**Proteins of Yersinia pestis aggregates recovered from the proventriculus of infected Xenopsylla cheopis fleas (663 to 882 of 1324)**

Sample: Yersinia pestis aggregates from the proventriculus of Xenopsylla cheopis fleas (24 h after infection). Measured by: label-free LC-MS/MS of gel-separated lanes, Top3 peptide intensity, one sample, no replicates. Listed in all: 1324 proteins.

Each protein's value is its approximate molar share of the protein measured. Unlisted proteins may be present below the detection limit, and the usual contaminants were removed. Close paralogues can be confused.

- NOV44420.1 putative g protein from Xenopsylla cheopis — 0.014%
- hopD DNA-binding protein HU-beta from Yersinia pestis — 0.014%
- cysS Cysteine--tRNA ligase from Yersinia pestis — 0.014%
- thrC Threonine synthase from Yersinia pestis — 0.014%
- NOV49509.1 putative 2-enoyl-coa hydratase/3-hydroxyacyl-coa dehydrogenase/peroxisomal 3-ketoacyl-coa-thiolase from Xenopsylla cheopis — 0.014%
- NOV45113.1 putative aldehyde dehydrogenase from Xenopsylla cheopis — 0.014%
- prfB Peptide chain release factor 2 from Yersinia pestis — 0.014%
- fmt Methionyl-tRNA formyltransferase from Yersinia pestis — 0.014%
- corA Magnesium transport protein CorA from Yersinia pestis — 0.014%
- dctA C4-dicarboxylate transport protein from Yersinia pestis — 0.014%
- rpmE Large ribosomal subunit protein bL31 from Yersinia pestis — 0.014%
- NOV48522.1 putative alanine aminotransferase, partial from Xenopsylla cheopis — 0.014%
- YPO3960 Putative class-II fructose-bisphosphate aldolase from Yersinia pestis — 0.014%
- bamE Outer membrane protein assembly factor BamE from Yersinia pestis — 0.014%
- NOV47822.1 putative lysine-ketoglutarate reductase/saccharopine dehydrogenase from Xenopsylla cheopis — 0.014%
- prfC Peptide chain release factor 3 from Yersinia pestis — 0.014%
- NOV45212.1 putative aldehyde dehydrogenase from Xenopsylla cheopis — 0.014%
- prlA Preprotein translocase SecY subunit from Yersinia pestis — 0.014%
- macA Macrolide export protein MacA from Yersinia pestis — 0.014%
- ispG 4-hydroxy-3-methylbut-2-en-1-yl diphosphate synthase (flavodoxin) from Yersinia pestis — 0.014%
- nusG Transcription termination/antitermination protein NusG from Yersinia pestis — 0.014%
- NOV43748.1 putative transcription factor from Xenopsylla cheopis — 0.014%
- miaB tRNA-2-methylthio-N(6)-dimethylallyladenosine synthase from Yersinia pestis — 0.014%
- zipA Cell division protein ZipA from Yersinia pestis — 0.014%
- dapE Succinyl-diaminopimelate desuccinylase from Yersinia pestis — 0.014%
- YPO2464 Type I-F CRISPR-associated protein Csy2 from Yersinia pestis — 0.014%
- NOV46212.1 putative ca2+-binding protein regucalcin/smp30 from Xenopsylla cheopis — 0.014%
- htpX Protease HtpX from Yersinia pestis — 0.014%
- YPO0628 Putative translational inhibitor protein from Yersinia pestis — 0.014%
- csdA Cold-shock dead-box protein A from Yersinia pestis — 0.013%
- NOV47269.1 putative 60s ribosomal protein l22 from Xenopsylla cheopis — 0.013%
- NOV49751.1 putative 60s ribosomal protein l15 from Xenopsylla cheopis — 0.013%
- YPO2675 Putative potassium channel protein from Yersinia pestis — 0.013%
- rplY Large ribosomal subunit protein bL25 from Yersinia pestis — 0.013%
- NOV44186.1 putative nadp+-dependent malic enzyme from Xenopsylla cheopis — 0.013%
- mukB Chromosome partition protein MukB from Yersinia pestis — 0.013%
- NOV47253.1 putative 40s ribosomal protein s3a from Xenopsylla cheopis — 0.013%
- NOV47258.1 putative 14-3-3 protein from Xenopsylla cheopis — 0.013%
- YPO2980 Putative ion channel protein from Yersinia pestis — 0.013%
- NOV50443.1 putative puromycin-sensitive aminopeptidase from Xenopsylla cheopis — 0.013%
- NOV43992.1 putative ca2+-binding actin-bundling protein from Xenopsylla cheopis — 0.013%
- purD Phosphoribosylamine--glycine ligase from Yersinia pestis — 0.013%
- gmk Guanylate kinase from Yersinia pestis — 0.013%
- YPO2806 Putative aldo/keto reductase from Yersinia pestis — 0.013%
- NOV47847.1 putative gdp dissociation inhibitor from Xenopsylla cheopis — 0.013%
- YPO4022 Putative iron transport protein from Yersinia pestis — 0.013%
- dedC Dihydrofolate synthase/folylpolyglutamate synthase from Yersinia pestis — 0.013%
- NOV49718.1 putative phosphatidylinositol transfer protein sec14 from Xenopsylla cheopis — 0.013%
- NOV47801.1 putative 40s ribosomal protein s4 from Xenopsylla cheopis — 0.013%
- NOV46724.1 putative trypsin-like serine protease from Xenopsylla cheopis — 0.013%
- YPO0417 Putative O-antigen biosynthesis protein from Yersinia pestis — 0.013%
- NOV47776.1 putative dihydropteridine reductase dhpr/qdpr from Xenopsylla cheopis — 0.013%
- ubiD 3-octaprenyl-4-hydroxybenzoate carboxy-lyase from Yersinia pestis — 0.013%
- acn Aconitate hydratase from Yersinia pestis — 0.013%
- folD Bifunctional protein FolD from Yersinia pestis — 0.013%
- NOV50211.1 putative pancreatic lipase-like enzyme from Xenopsylla cheopis — 0.013%
- fabD Malonyl CoA-acyl carrier protein transacylase from Yersinia pestis — 0.012%
- NOV44071.1 putative prostaglandin reductase 1-like protein from Xenopsylla cheopis — 0.012%
- b4376 Osmotically inducible protein Y from Yersinia pestis — 0.012%
- NOV44433.1 putative pyridine nucleotide-disulfide oxidoreductase from Xenopsylla cheopis — 0.012%
- NOV44184.1 putative phosphoribosylamidoimidazole-succinocarboxamide synthase from Xenopsylla cheopis — 0.012%
- msrP Protein-methionine-sulfoxide reductase catalytic subunit MsrP from Yersinia pestis — 0.012%
- NOV50423.1 putative alpha-d-galactosidase melibiase from Xenopsylla cheopis — 0.012%
- YPO3908 Putative periplasmic protein from Yersinia pestis — 0.012%
- NOV49955.1 hypothetical protein from Xenopsylla cheopis — 0.012%
- NOV45376.1 putative s-adenosylcysteine hydrolase from Xenopsylla cheopis — 0.012%
- tldD Putative modulator of DNA gyrase from Yersinia pestis — 0.012%
- NOV51025.1 putative peptidoglycan recognition protein ctenocephalides felis from Xenopsylla cheopis — 0.012%
- NOV48184.1 putative myofilin from Xenopsylla cheopis — 0.012%
- ams Ribonuclease E from Yersinia pestis — 0.012%
- pqiB Putative paraquat-inducible protein B from Yersinia pestis — 0.012%
- fbp Fructose-1,6-bisphosphatase class 1 from Yersinia pestis — 0.012%
- YPO0661 UPF0441 protein YPO0661/y3517/YP_2976 from Yersinia pestis — 0.012%
- murG UDP-N-acetylglucosamine--N-acetylmuramyl-(pentapeptide) pyrophosphoryl-undecaprenol N-acetylglucosamine transferase from Yersinia pestis — 0.012%
- speE Polyamine aminopropyltransferase from Yersinia pestis — 0.012%
- ilvC Ketol-acid reductoisomerase (NADP(+)) from Yersinia pestis — 0.012%
- yqjA Putative DedA-family membrane protein from Yersinia pestis — 0.012%
- YPO1033 AMP nucleosidase from Yersinia pestis — 0.012%
- hemB Delta-aminolevulinic acid dehydratase from Yersinia pestis — 0.012%
- dsbC Thiol:disulfide interchange protein from Yersinia pestis — 0.012%
- YPO3025 Uncharacterized protein from Yersinia pestis — 0.012%
- pheS Phenylalanine--tRNA ligase alpha subunit from Yersinia pestis — 0.012%
- NOV49361.1 putative acetyl-coa hydrolase, partial from Xenopsylla cheopis — 0.011%
- ppk Polyphosphate kinase from Yersinia pestis — 0.011%
- YPO2976 DUF1479 domain-containing protein from Yersinia pestis — 0.011%
- yhbG Lipopolysaccharide export system ATP-binding protein LptB from Yersinia pestis — 0.011%
- YPO1039 Uncharacterized protein from Yersinia pestis — 0.011%
- YPO0286 Putative coproporphyrinogen III oxidase from Yersinia pestis — 0.011%
- NOV48983.1 putative phosphoribosylpyrophosphate synthetase-associated protein, partial from Xenopsylla cheopis — 0.011%
- YPO0337 Putative exported protein from Yersinia pestis — 0.011%
- YPO3083 Uncharacterized protein from Yersinia pestis — 0.011%
- NOV49720.1 putative 60s ribosomal protein l10 from Xenopsylla cheopis — 0.011%
- secB Protein-export protein SecB from Yersinia pestis — 0.011%
- NOV44731.1 putative pyridoxal/pyridoxine/pyridoxamine kinase from Xenopsylla cheopis — 0.011%
- nuoI NADH-quinone oxidoreductase subunit I from Yersinia pestis — 0.011%
- YPO2805 Putative aldo/keto reductase from Yersinia pestis — 0.011%
- sstT Serine/threonine transporter SstT from Yersinia pestis — 0.011%
- NOV44261.1 putative 60s ribosomal protein l18 from Xenopsylla cheopis — 0.011%
- NOV51687.1 putative product from Xenopsylla cheopis — 0.011%
- azoR FMN-dependent NADH:quinone oxidoreductase from Yersinia pestis — 0.011%
- NOV44818.1 putative 60s ribosomal protein l7, partial from Xenopsylla cheopis — 0.011%
- mra UDP-N-acetylmuramoyl-tripeptide--D-alanyl-D-alanine ligase from Yersinia pestis — 0.011%
- hslU ATP-dependent protease ATPase subunit HslU from Yersinia pestis — 0.011%
- NOV49498.1 putative inter-alpha-trypsin inhibitor heavy chain h4-like isoform x5, partial from Xenopsylla cheopis — 0.011%
- NOV47992.1 putative mitochondrial solute carrier protein from Xenopsylla cheopis — 0.011%
- rlmL Ribosomal RNA large subunit methyltransferase K/L from Yersinia pestis — 0.011%
- glgA Glycogen synthase from Yersinia pestis — 0.011%
- YPO1310 Putative periplasmic substrate-binding transport protein from Yersinia pestis — 0.011%
- YPCD1.02 ATP-binding protein from Yersinia pestis — 0.011%
- nuoL NADH dehydrogenase I chain L from Yersinia pestis — 0.011%
- rffH Glucose-1-phosphate thymidylyltransferase from Yersinia pestis — 0.011%
- NOV47962.1 putative f0f1-type atp synthase gamma subunit from Xenopsylla cheopis — 0.011%
- NOV44510.1 putative u4/u6 small nuclear ribonucleoprotein prp4 from Xenopsylla cheopis — 0.011%
- malZ Putative maltodextrin glucosidase from Yersinia pestis — 0.011%
- YPO3559 Putative exported protein from Yersinia pestis — 0.011%
- yadF Putative carbonic anhydrase from Yersinia pestis — 0.011%
- b3396 DD-transpeptidase from Yersinia pestis — 0.01%
- YPO1208 Putative exported protein from Yersinia pestis — 0.01%
- NOV44342.1 putative mitochondrial f1f0-atp synthase subunit oscp/atp5 from Xenopsylla cheopis — 0.01%
- NOV47596.1 putative acyl-coa synthetase, partial from Xenopsylla cheopis — 0.01%
- capR Lon protease from Yersinia pestis — 0.01%
- YPO0027 Glucose-1-phosphatase from Yersinia pestis — 0.01%
- NOV50397.1 putative secreted protein precursor from Xenopsylla cheopis — 0.01%
- ybtT YbtT protein from Yersinia pestis — 0.01%
- ptsN Nitrogen regulatory IIA protein from Yersinia pestis — 0.01%
- argG Argininosuccinate synthase from Yersinia pestis — 0.01%
- NOV51082.1 putative secreted protein precursor from Xenopsylla cheopis — 0.01%
- mscL Large-conductance mechanosensitive channel from Yersinia pestis — 0.01%
- YPO3548 Putative exported protein from Yersinia pestis — 0.01%
- glxK Putative glycerate kinase from Yersinia pestis — 0.01%
- NOV49024.1 putative nadh-ubiquinone oxidoreductase ndufs1/75 kda subunit from Xenopsylla cheopis — 0.01%
- YPO2465 Uncharacterized protein from Yersinia pestis — 0.01%
- panC Pantothenate synthetase from Yersinia pestis — 0.01%
- YPO3524 Autotransporter assembly factor TamA from Yersinia pestis — 0.01%
- YPO2153 Serine/threonine kinase YeaG from Yersinia pestis — 0.01%
- rseP Protease RseP from Yersinia pestis — 0.0099%
- NOV45319.1 putative translation initiation inhibitor from Xenopsylla cheopis — 0.0099%
- YPO0043 Uncharacterized protein from Yersinia pestis — 0.0099%
- NOV49387.1 putative basigin precursor from Xenopsylla cheopis — 0.0098%
- NOV46278.1 putative 60s ribosomal protein l7a from Xenopsylla cheopis — 0.0098%
- NOV49391.1 putative choline transporter-like protein from Xenopsylla cheopis — 0.0098%
- uspE Universal stress protein E from Yersinia pestis — 0.0098%
- yadG Putative ABC transporter, ATP-binding protein from Yersinia pestis — 0.0097%
- eco Ecotin from Yersinia pestis — 0.0096%
- yggE Putative exported protein from Yersinia pestis — 0.0096%
- minD Cell division inhibitor MinD from Yersinia pestis — 0.0096%
- malM Maltose operon periplasmic protein from Yersinia pestis — 0.0096%
- NOV45706.1 putative fumarate reductase flavoprotein subunit from Xenopsylla cheopis — 0.0095%
- YPO2039 Putative lipoprotein from Yersinia pestis — 0.0095%
- NOV45801.1 putative aspartate aminotransferase/glutamic oxaloacetic transaminase aat2/got1 from Xenopsylla cheopis — 0.0094%
- YPO0134 Uncharacterized protein from Yersinia pestis — 0.0094%
- ppx Exopolyphosphatase from Yersinia pestis — 0.0093%
- NOV48127.1 putative pyridine nucleotide-disulfide oxidoreductase from Xenopsylla cheopis — 0.0093%
- yegP UPF0339 protein YegP from Yersinia pestis — 0.0093%
- pntA NAD(P) transhydrogenase subunit alpha from Yersinia pestis — 0.0093%
- NOV47406.1 putative thioredoxin-dependent peroxide reductase mitochondrial from Xenopsylla cheopis — 0.0092%
- prfA Peptide chain release factor 1 from Yersinia pestis — 0.0092%
- YPO3170 Nucleotide-binding protein YPO3170 from Yersinia pestis — 0.0092%
- YPO0651 Putative exported protein from Yersinia pestis — 0.0092%
- zwf Glucose-6-phosphate 1-dehydrogenase from Yersinia pestis — 0.0091%
- hslO 33 kDa chaperonin from Yersinia pestis — 0.0091%
- NOV44407.1 putative histone 2a from Xenopsylla cheopis — 0.0091%
- pcnB Poly(A) polymerase I from Yersinia pestis — 0.0091%
- ackA Acetate kinase from Yersinia pestis — 0.009%
- sdhD Succinate dehydrogenase hydrophobic membrane anchor subunit from Yersinia pestis — 0.0089%
- apt Adenine phosphoribosyltransferase from Yersinia pestis — 0.0089%
- alt RNA polymerase sigma factor RpoD from Yersinia pestis — 0.0089%
- NOV45601.1 putative ribosomal protein s18 from Xenopsylla cheopis — 0.0089%
- btuB Vitamin B12 transporter BtuB from Yersinia pestis — 0.0089%
- pyrI Aspartate carbamoyltransferase regulatory chain from Yersinia pestis — 0.0089%
- dcyD D-cysteine desulfhydrase from Yersinia pestis — 0.0089%
- NOV46630.1 hypothetical protein from Xenopsylla cheopis — 0.0088%
- yceG Putative exported protein from Yersinia pestis — 0.0088%
- NOV44780.1 putative secreted deoxyribonuclease, partial from Xenopsylla cheopis — 0.0088%
- NOV46817.1 putative glutamine phosphoribosylpyrophosphate amidotransferase, partial from Xenopsylla cheopis — 0.0088%
- NOV46329.1 putative n-acetylneuraminate lyase-like isoform x1, partial from Xenopsylla cheopis — 0.0087%
- deoB Phosphopentomutase from Yersinia pestis — 0.0087%
- pps Phosphoenolpyruvate synthase from Yersinia pestis — 0.0087%
- fpr Phosphocarrier protein HPr from Yersinia pestis — 0.0087%
- ftsZ Cell division protein FtsZ from Yersinia pestis — 0.0087%
- NOV48369.1 putative troponin i isoform x10 from Xenopsylla cheopis — 0.0086%
- YPO4111 Putative periplasmic solute-binding protein from Yersinia pestis — 0.0086%
- NOV45549.1 putative atp-citrate lyase from Xenopsylla cheopis — 0.0086%
- YPO2042 Putative oxidoreductase from Yersinia pestis — 0.0086%
- NOV45366.1 putative 2-enoyl-coa hydratase/3-hydroxyacyl-coa dehydrogenase/peroxisomal 3-ketoacyl-coa-thiolase from Xenopsylla cheopis — 0.0085%
- NOV49964.1 putative lysosomal aspartic protease from Xenopsylla cheopis — 0.0085%
- YPO1385 Uncharacterized protein from Yersinia pestis — 0.0085%
- nhaA Na(+)/H(+) antiporter NhaA from Yersinia pestis — 0.0085%
- NOV46971.1 putative ubiquinol cytochrome c reductase subunit rip1 from Xenopsylla cheopis — 0.0085%
- NOV46373.1 putative tubulin c-terminal domain protein, partial from Xenopsylla cheopis — 0.0084%
- ilvD Dihydroxy-acid dehydratase from Yersinia pestis — 0.0084%
- rnb Exoribonuclease 2 from Yersinia pestis — 0.0084%
- glsA2 Glutaminase 2 from Yersinia pestis — 0.0083%
- YPO1422 Putative lipoprotein protein from Yersinia pestis — 0.0083%
- der GTPase Der from Yersinia pestis — 0.0083%
- hisB Histidine biosynthesis bifunctional protein HisB from Yersinia pestis — 0.0083%
- serA 2-oxoglutarate reductase from Yersinia pestis — 0.0083%
- NOV44490.1 putative 40s ribosomal protein s13 from Xenopsylla cheopis — 0.0083%
- YPO1009 Peptidase T-like protein YPO1009/y3403/YP_3421 from Yersinia pestis — 0.0083%
- NOV49148.1 putative farnesoic acid 0-methyl transferase from Xenopsylla cheopis — 0.0082%
- leuB 3-isopropylmalate dehydrogenase from Yersinia pestis — 0.0082%
- YPO0032 Conserved membrane protein from Yersinia pestis — 0.0082%
- YPO1941 Putative membrane protein from Yersinia pestis — 0.0082%
- aguA Putative agmatine deiminase from Yersinia pestis — 0.0082%
- YPO2778 Uncharacterized protein from Yersinia pestis — 0.0082%
- fabV Enoyl-[acyl-carrier-protein] reductase [NADH] from Yersinia pestis — 0.0082%
- engB Probable GTP-binding protein EngB from Yersinia pestis — 0.0081%
- NOV47005.1 putative nadp-dependent isocitrate dehydrogenase, partial from Xenopsylla cheopis — 0.0081%
- kmt Transcriptional regulatory protein from Yersinia pestis — 0.0081%
- NOV49496.1 putative g protein, partial from Xenopsylla cheopis — 0.0081%
- yhdH Probable zinc-binding dehydrogenase from Yersinia pestis — 0.0081%
- NOV46507.1 putative acyl-coa synthetase from Xenopsylla cheopis — 0.0081%
- hemG Protoporphyrinogen oxidase from Yersinia pestis — 0.0081%
- NOV50134.1 putative udp-glucoronosyl and udp-glucosyl transferase from Xenopsylla cheopis — 0.0081%
- NOV48958.1 putative troponin t from Xenopsylla cheopis — 0.0081%
- def Peptide deformylase from Yersinia pestis — 0.0081%
- ftsS Cell division protein FtsX from Yersinia pestis — 0.008%
- NOV47176.1 putative ubiquinone oxidoreductase ndufs2/49 kda subunit from Xenopsylla cheopis — 0.008%
- NOV46086.1 putative ribosomal protein from Xenopsylla cheopis — 0.008%
- NOV45789.1 putative ribosomal protein s19e from Xenopsylla cheopis — 0.008%